**PDR12 ATP-dependent permease PDR12, Saccharomyces cerevisiae**

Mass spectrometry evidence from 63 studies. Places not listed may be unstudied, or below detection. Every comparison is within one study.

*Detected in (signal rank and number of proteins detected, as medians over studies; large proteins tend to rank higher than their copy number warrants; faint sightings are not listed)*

cultured cells  no. 1300 of 3200 (43 studies, middle half 970 to 1600)

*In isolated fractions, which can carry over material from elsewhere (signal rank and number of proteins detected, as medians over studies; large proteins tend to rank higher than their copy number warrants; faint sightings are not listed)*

cultured cells, vacuolar membrane  no. 130 of 2600 (1 study)
cultured cells, ER membranes, Elo3 immunoisolation  no. 200 of 2100 (1 study)
cultured cells, chromatin  no. 440 of 4300 (2 studies, 260 to 620)
cultured cells, carbonate-washed membranes  no. 360 of 2900 (1 study)
cultured cells, insoluble fraction  no. 400 of 3000 (2 studies, 370 to 430)
cultured cells, nucleus  no. 430 of 3400 (2 studies, 130 to 740)
cultured cells, mitochondria  no. 600 of 3500 (2 studies, 140 to 1000)
cultured cells, ER membranes, Rtn1 immunoisolation  no. 460 of 1600 (1 study)
cultured cells, crude membranes  no. 900 of 3500 (1 study)

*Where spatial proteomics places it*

plasma membrane  yeast cells

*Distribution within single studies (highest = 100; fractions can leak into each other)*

fractions of cultured cells: ER membranes, Rtn1 immunoisolation 100, carbonate-washed membranes 83, crude membranes 34, whole 21

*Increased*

glucose-limited chemostat cultures of Saccharomyces cerevisiae CEN.PK113-7D | two-compartment scale-down system with glucose gradients vs single well-mixed chemostat | 2.4-fold (n=18)
Saccharomyces cerevisiae cells | 30 min recovery vs YPE growth, wild type | 24-fold (n=3)
Saccharomyces cerevisiae cells | 2 h recovery vs YPE growth, wild type | 16-fold (n=3)
Saccharomyces cerevisiae W303-derived yeast cells | pho81 deletion vs wild type, both under phosphate starvation | 11-fold (n=3)
Saccharomyces cerevisiae W303-derived yeast cells | atg13 pho81 double deletion vs wild type, both under phosphate starvation | 10-fold (n=3)
haploid Saccharomyces cerevisiae cells grown in SCD medium | glucose starvation in SC medium for 1 h vs exponential growth in glucose medium | 1.6-fold (n=4)
haploid Saccharomyces cerevisiae cells grown in SCD medium | glucose starvation in SC medium for 20 h vs exponential growth in glucose medium | 1.5-fold (n=4)

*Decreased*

Saccharomyces cerevisiae cells | stationary phase vs logarithmic phase, both in YPD medium | 18-fold (n=2)
Saccharomyces cerevisiae chemostat cultures at dilution rate 0.2 per hour | nitrogen limitation (C/N 115) vs carbon limitation | 3.4-fold (n=2)
Saccharomyces cerevisiae cells | 42 °C for 60 min vs 25 °C, wild type | 1.8-fold (n=3)
Saccharomyces cerevisiae cells | 42 °C for 60 min vs 25 °C, Hsf1-depleted Msn2/4-deleted cells | 1.8-fold (n=3)
Saccharomyces cerevisiae cells | 37 °C for 60 min vs 25 °C, Hsf1-depleted Msn2/4-deleted cells | 1.6-fold (n=3)
Saccharomyces cerevisiae BY4741 cells grown in YPD | 41°C for 4 h vs 25°C, in wild-type | 1.9-fold (n=3)
Saccharomyces cerevisiae BY4741 cells | 2 h glycerol at 37°C vs glucose, wild type | 1.9-fold (n=4)
Saccharomyces cerevisiae W303-derived yeast cells | atg13 deletion vs wild type, both under nitrogen starvation | 1.7-fold (n=3)
Saccharomyces cerevisiae W303-derived yeast cells | atg13 pho81 double deletion vs wild type, both under nitrogen starvation | 2.9-fold (n=3)
clarified lysate of Saccharomyces cerevisiae BY4742 cells from log-phase culture | desiccated and rehydrated soluble fraction vs total lysate | 2.9-fold (n=3)
whole cells of Saccharomyces cerevisiae strain BY4741 | oleate vs glucose as carbon source | 4.6-fold (n=4)

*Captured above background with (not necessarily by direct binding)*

anti-GFP pull-downs from rapamycin-treated Saccharomyces cerevisiae cells | eGFP-Atg8 pull-down (wild-type Ede1) vs untagged control | 22-fold (n=4)
streptavidin pull-downs from Saccharomyces cerevisiae cells expressing TurboID-HA-tagged proteins and grown with biotin | TurboID-HA-Emc6 streptavidin pull-down vs TurboID-HA-Sbh1 control | 56-fold (n=3)
streptavidin pull-downs from Saccharomyces cerevisiae cells expressing TurboID-HA-tagged proteins with the ABOLISH auxin-inducible degron system for the endogenous biotin ligase, grown with biotin and auxin | TurboID-HA-Emc6 streptavidin pull-down vs TurboID-HA-Sbh1 control, both with ABOLISH | 13-fold (n=3)
anti-FLAG pull-downs from lysed mitochondria of Saccharomyces cerevisiae | Phb2-FLAG pull-down vs untagged wild-type control, LDS elution | quantified only in Phb2-FLAG (n=3)

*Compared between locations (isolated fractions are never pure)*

Saccharomyces cerevisiae cells expressing Elo3 bait grown in SCD complete medium | Elo3-isolated ER membranes vs whole cell lysate | 9.6-fold higher (n=3)
Saccharomyces cerevisiae cells expressing Rtn1 bait grown in SCD complete medium | Rtn1-isolated ER membranes vs whole cell lysate | 9.5-fold higher (n=3)

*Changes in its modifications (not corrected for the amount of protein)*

S2 phosphorylation (Q02785): Saccharomyces cerevisiae cells grown in synthetic dextrose complete medium | rapamycin for 1 h vs untreated, in npr1 deletion cells | 1.7-fold lower (n=3)
S3 phosphorylation (Q02785): Saccharomyces cerevisiae cells grown in synthetic dextrose complete medium | rapamycin for 1 h vs untreated, in npr1 deletion cells | 1.7-fold lower (n=3)
S52 phosphorylation (Q02785): Saccharomyces cerevisiae cells grown in synthetic dextrose complete medium | rapamycin for 1 h vs untreated, in npr1 deletion cells | 1.6-fold lower (n=3)
S52 phosphorylation (Q02785): Saccharomyces cerevisiae cells grown in SD medium | 8 days of starvation vs exponential growth, both untreated | 5.4-fold lower (n=3)
S52 phosphorylation (Q02785): Saccharomyces cerevisiae wild-type cells grown in synthetic dextrose complete medium | nitrogen starvation vs exponential growth, wild type | 1.7-fold higher (n=6)
S52 phosphorylation (Q02785): Saccharomyces cerevisiae BY4741 cells | starvation vs exponential growth | 5.1-fold lower (n=2)
S56 phosphorylation (Q02785): Saccharomyces cerevisiae cells grown in SD medium | 8 days of starvation vs exponential growth, both untreated | 3-fold lower (n=3)
S56 phosphorylation (Q02785): Saccharomyces cerevisiae BY4741 cells | starvation vs exponential growth | 5.2-fold lower (n=2)
T1500 phosphorylation (Q02785): Saccharomyces cerevisiae cells grown in synthetic dextrose complete medium | rapamycin for 1 h vs untreated, in npr1 deletion cells | 2.1-fold lower (n=3)